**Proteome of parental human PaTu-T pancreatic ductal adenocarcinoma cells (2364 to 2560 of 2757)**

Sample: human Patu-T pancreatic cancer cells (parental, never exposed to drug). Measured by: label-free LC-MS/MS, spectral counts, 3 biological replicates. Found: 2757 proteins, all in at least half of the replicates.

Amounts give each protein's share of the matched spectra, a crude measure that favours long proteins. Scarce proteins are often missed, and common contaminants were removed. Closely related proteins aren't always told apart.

| gene | protein name | share (ppm) |
| --- | --- | --- |
| SP100 | Nuclear autoantigen Sp-100 | 58 |
| HGS | Hepatocyte growth factor-regulated tyrosine kinase substrate | 58 |
| POLD2 | DNA polymerase delta subunit 2 | 58 |
| SMARCA1 | SWI/SNF-related matrix-associated actin-dependent regulator of chromatin subfamily A member 1 | 58 |
| NELFA | Negative elongation factor A | 58 |
| SLC25A22 | Mitochondrial glutamate carrier 1 | 58 |
| FRYL | Protein furry homolog-like | 58 |
| HTT | Huntingtin | 58 |
| STXBP1 | Syntaxin-binding protein 1 | 58 |
| PLCB3 | 1-phosphatidylinositol 4,5-bisphosphate phosphodiesterase beta-3 | 58 |
| SEC24A | Protein transport protein Sec24A | 58 |
| PPP3CA | Protein phosphatase 3 catalytic subunit alpha | 58 |
| IPO11 | Importin-11 | 57 |
| DOCK7 | Dedicator of cytokinesis protein 7 | 57 |
| CCN1 | CCN family member 1 | 57 |
| GON7 | EKC/KEOPS complex subunit GON7 | 57 |
| EIF2D | Eukaryotic translation initiation factor 2D | 57 |
| MYO9B | Unconventional myosin-IXb | 57 |
| CAT | Catalase | 57 |
| PRRC1 | Protein PRRC1 | 57 |
| QKI | KH domain-containing RNA-binding protein QKI | 57 |
| MRPL15 | Large ribosomal subunit protein uL15m | 56 |
| ACTBL2 | Beta-actin-like protein 2 | 56 |
| S100A13 | Protein S100-A13 | 56 |
| ADISSP | Adipose-secreted signaling protein | 54 |
| CWC15 | Spliceosome-associated protein CWC15 homolog | 54 |
| BAG4 | BAG family molecular chaperone regulator 4 | 53 |
| CUL5 | Cullin-5 | 53 |
| FADD | FAS-associated death domain protein | 53 |
| CCDC12 | Coiled-coil domain-containing protein 12 | 52 |
| SPTLC1 | Serine palmitoyltransferase 1 | 52 |
| TIMM23 | Mitochondrial import inner membrane translocase subunit Tim23 | 51 |
| RNF7 | RING-box protein 2 | 51 |
| CHEK1 | Serine/threonine-protein kinase Chk1 | 51 |
| AK6 | Adenylate kinase isoenzyme 6 | 51 |
| TXNRD2 | Thioredoxin reductase 2, mitochondrial | 51 |
| HMGA2 | High mobility group protein HMGI-C | 51 |
| PURB | Transcriptional regulator protein Pur-beta | 51 |
| MRPL43 | Large ribosomal subunit protein mL43 | 51 |
| DDI2 | Protein DDI1 homolog 2 | 51 |
| PPIL4 | Peptidyl-prolyl cis-trans isomerase-like 4 | 51 |
| RPF1 | Ribosome production factor 1 | 51 |
| CHM | Rab proteins geranylgeranyltransferase component A 1 | 51 |
| VPS4A | Vacuolar protein sorting-associated protein 4A | 51 |
| NR3C1 | Glucocorticoid receptor | 51 |
| ATP6V1E1 | V-type proton ATPase subunit E 1 | 51 |
| DDT | D-dopachrome decarboxylase | 51 |
| CLGN | Calmegin | 51 |
| UBE2C | Ubiquitin-conjugating enzyme E2 C | 51 |
| ATAD1 | Outer mitochondrial transmembrane helix translocase | 51 |
| CAMSAP2 | Calmodulin-regulated spectrin-associated protein 2 | 50 |
| NUMB | Protein numb homolog | 50 |
| BUD23 | 18S rRNA (guanine-N(7))-methyltransferase | 50 |
| NAA25 | N-alpha-acetyltransferase 25, NatB auxiliary subunit | 50 |
| ARHGAP29 | Rho GTPase-activating protein 29 | 50 |
| WDR82 | WD repeat-containing protein 82 | 50 |
| AP3M1 | AP-3 complex subunit mu-1 | 50 |
| NDRG1 | Protein NDRG1 | 50 |
| PUS7 | Pseudouridylate synthase 7 homolog | 50 |
| TMX1 | Thioredoxin-related transmembrane protein 1 | 49 |
| ARL3 | ADP-ribosylation factor-like protein 3 | 49 |
| FAM98C | Protein FAM98C | 49 |
| SUCLA2 | Succinate--CoA ligase [ADP-forming] subunit beta, mitochondrial | 49 |
| NCBP3 | Nuclear cap-binding protein subunit 3 | 49 |
| GLYR1 | Cytokine-like nuclear factor N-PAC | 49 |
| MYDGF | Myeloid-derived growth factor | 49 |
| TNIP1 | TNFAIP3-interacting protein 1 | 49 |
| GRB2 | Growth factor receptor-bound protein 2 | 49 |
| MAP1S | Microtubule-associated protein 1S | 49 |
| SPCS3 | Signal peptidase complex subunit 3 | 49 |
| BANF1 | Barrier-to-autointegration factor | 49 |
| COQ9 | Ubiquinone biosynthesis protein COQ9, mitochondrial | 49 |
| EXOC8 | Exocyst complex component 8 | 49 |
| ARL6IP4 | ADP-ribosylation factor-like protein 6-interacting protein 4 | 49 |
| ZC3HC1 | Zinc finger C3HC-type protein 1 | 49 |
| SNRNP27 | U4/U6.U5 small nuclear ribonucleoprotein 27 kDa protein | 49 |
| MPHOSPH8 | M-phase phosphoprotein 8 | 49 |
| KMT2A | Histone-lysine N-methyltransferase 2A | 49 |
| EDF1 | Endothelial differentiation-related factor 1 | 49 |
| TEX264 | Testis-expressed protein 264 | 49 |
| TRIM33 | E3 ubiquitin-protein ligase TRIM33 | 49 |
| MORF4L1 | Mortality factor 4-like protein 1 | 49 |
| INTS7 | Integrator complex subunit 7 | 49 |
| RRAGC | Ras-related GTP-binding protein C | 49 |
| UBA5 | Ubiquitin-like modifier-activating enzyme 5 | 49 |
| PANK2 | Pantothenate kinase 2, mitochondrial | 49 |
| RTF2 | Replication termination factor 2 | 49 |
| LXN | Latexin | 49 |
| MRPS30 | Large ribosomal subunit protein mL65 | 49 |
| NDUFAF3 | NADH dehydrogenase [ubiquinone] 1 alpha subcomplex assembly factor 3 | 49 |
| ENAH | Protein enabled homolog | 49 |
| COPS8 | COP9 signalosome complex subunit 8 | 49 |
| RTCA | RNA 3'-terminal phosphate cyclase | 49 |
| CIP2A | Protein CIP2A | 49 |
| TACC3 | Transforming acidic coiled-coil-containing protein 3 | 49 |
| HNRNPCL2/HNRNPCL1 | Heterogeneous nuclear ribonucleoprotein C-like 2 | 49 |
| C11orf98 | Uncharacterized protein C11orf98 | 49 |
| CNPY3 | Protein canopy homolog 3 | 48 |
| SPC25 | Kinetochore protein Spc25 | 48 |
| MRPL9 | Large ribosomal subunit protein bL9m | 48 |
| PAXX | Protein PAXX | 48 |
| GOLIM4 | Golgi integral membrane protein 4 | 48 |
| ATP5MK | ATP synthase F(0) complex subunit k, mitochondrial | 48 |
| NEK7 | Serine/threonine-protein kinase Nek7 | 48 |
| RNASEH2C | Ribonuclease H2 subunit C | 48 |
| ABCF2 | ATP-binding cassette sub-family F member 2 | 48 |
| EML4 | Echinoderm microtubule-associated protein-like 4 | 48 |
| EXOSC5 | Exosome complex component RRP46 | 48 |
| NECAP2 | Adaptin ear-binding coat-associated protein 2 | 48 |
| EXOC1 | Exocyst complex component 1 | 48 |
| SMPD4 | Sphingomyelin phosphodiesterase 4 | 48 |
| TMEM14C | Transmembrane protein 14C | 48 |
| BUB1B | Mitotic checkpoint serine/threonine-protein kinase BUB1 beta | 48 |
| CFDP1 | Craniofacial development protein 1 | 48 |
| MSRA | Mitochondrial peptide methionine sulfoxide reductase | 48 |
| HACL1 | 2-hydroxyacyl-CoA lyase 1 | 48 |
| POLR1D | DNA-directed RNA polymerases I and III subunit RPAC2 | 48 |
| EFL1 | Elongation factor-like GTPase 1 | 48 |
| LSS | Lanosterol synthase | 48 |
| MAPK14 | Mitogen-activated protein kinase 14 | 48 |
| UBQLN4 | Ubiquilin-4 | 48 |
| ERI1 | 3'-5' exoribonuclease 1 | 48 |
| ZMYM2 | Zinc finger MYM-type protein 2 | 48 |
| RETREG3 | Reticulophagy regulator 3 | 48 |
| SUMO1 | Small ubiquitin-related modifier 1 | 48 |
| UBE2H | Ubiquitin-conjugating enzyme E2 H | 48 |
| MAPK3 | Mitogen-activated protein kinase 3 | 48 |
| CFAP298 | Cilia- and flagella-associated protein 298 | 48 |
| SLC25A1 | Tricarboxylate transport protein, mitochondrial | 48 |
| UBE2E1 | Ubiquitin-conjugating enzyme E2 E1 | 48 |
| RAB9A | Ras-related protein Rab-9A | 48 |
| FAM98B | Protein FAM98B | 48 |
| STOM | Stomatin | 48 |
| CTSA | Lysosomal protective protein | 48 |
| RANBP10 | Ran-binding protein 10 | 48 |
| GBA1 | Lysosomal acid glucosylceramidase | 48 |
| CEP43 | Centrosomal protein 43 | 48 |
| ZFPL1 | Zinc finger protein-like 1 | 48 |
| PSMD10 | 26S proteasome non-ATPase regulatory subunit 10 | 48 |
| EED | Polycomb protein EED | 48 |
| NME3 | Nucleoside diphosphate kinase 3 | 48 |
| POLR2G | DNA-directed RNA polymerase II subunit RPB7 | 48 |
| APOOL | MICOS complex subunit MIC27 | 48 |
| TRIP11 | Thyroid receptor-interacting protein 11 | 48 |
| NELFB | Negative elongation factor B | 48 |
| DHCR24 | Delta(24)-sterol reductase | 48 |
| VPS33A | Vacuolar protein sorting-associated protein 33A | 48 |
| TIMM17A | Mitochondrial import inner membrane translocase subunit Tim17-A | 48 |
| DPP9 | Dipeptidyl peptidase 9 | 48 |
| DHRS7B | Dehydrogenase/reductase SDR family member 7B | 48 |
| SIRT2 | NAD-dependent protein deacetylase sirtuin-2 | 48 |
| RIOK2 | Serine/threonine-protein kinase RIO2 | 47 |
| VPS18 | Vacuolar protein sorting-associated protein 18 homolog | 47 |
| NFS1 | Cysteine desulfurase | 47 |
| MRPL24 | Large ribosomal subunit protein uL24m | 47 |
| STAG1 | Cohesin subunit SA-1 | 47 |
| PPM1B | Protein phosphatase 1B | 47 |
| ARMC1 | Armadillo repeat-containing protein 1 | 47 |
| PSPH | Phosphoserine phosphatase | 47 |
| MAN2A1 | Alpha-mannosidase 2 | 47 |
| CCNK | Cyclin-K | 47 |
| MSH3 | DNA mismatch repair protein Msh3 | 47 |
| HIF1AN | Hypoxia-inducible factor 1-alpha inhibitor | 47 |
| STAT3 | Signal transducer and activator of transcription 3 | 47 |
| LRRC40 | Leucine-rich repeat-containing protein 40 | 47 |
| HMMR | Hyaluronan mediated motility receptor | 47 |
| BACC1 | BPTF-associated chromatin complex component 1 | 47 |
| IKBIP | Inhibitor of nuclear factor kappa-B kinase-interacting protein | 47 |
| PHACTR4 | Phosphatase and actin regulator 4 | 47 |
| PPID | Peptidyl-prolyl cis-trans isomerase D | 47 |
| RALBP1 | RalA-binding protein 1 | 47 |
| QTRT2 | Queuine tRNA-ribosyltransferase accessory subunit 2 | 46 |
| WNK1 | Serine/threonine-protein kinase WNK1 | 46 |
| ALKBH5 | RNA demethylase ALKBH5 | 46 |
| LAT2 | Linker for activation of T-cells family member 2 | 46 |
| RPS25 | Small ribosomal subunit protein eS25 | 46 |
| LIG1 | DNA ligase 1 | 46 |
| PKP2 | Plakophilin-2 | 46 |
| EML2 | Echinoderm microtubule-associated protein-like 2 | 46 |
| STT3B | Dolichyl-diphosphooligosaccharide--protein glycosyltransferase subunit STT3B | 46 |
| MRPS35 | Small ribosomal subunit protein mS35 | 46 |
| ACTR10 | Actin-related protein 10 | 46 |
| PPP1R18 | Phostensin | 46 |
| ZMYND8 | MYND-type zinc finger-containing chromatin reader ZMYND8 | 46 |
| TGOLN2 | Trans-Golgi network integral membrane protein 2 | 46 |
| BAG5 | BAG family molecular chaperone regulator 5 | 46 |
| CMAS | N-acylneuraminate cytidylyltransferase | 46 |
| TBCD | Tubulin-specific chaperone D | 46 |
| NTMT1 | N-terminal Xaa-Pro-Lys N-methyltransferase 1 | 45 |
| MRPS5 | Small ribosomal subunit protein uS5m | 45 |
| TERF2 | Telomeric repeat-binding factor 2 | 45 |
| CTCF | Transcriptional repressor CTCF | 45 |
| ARIH2 | E3 ubiquitin-protein ligase ARIH2 | 45 |
| TOM1 | Target of Myb1 membrane trafficking protein | 45 |
| TPM1 | Tropomyosin alpha-1 chain | 45 |
| RABGAP1 | Rab GTPase-activating protein 1 | 45 |
| AGL | Glycogen debranching enzyme | 45 |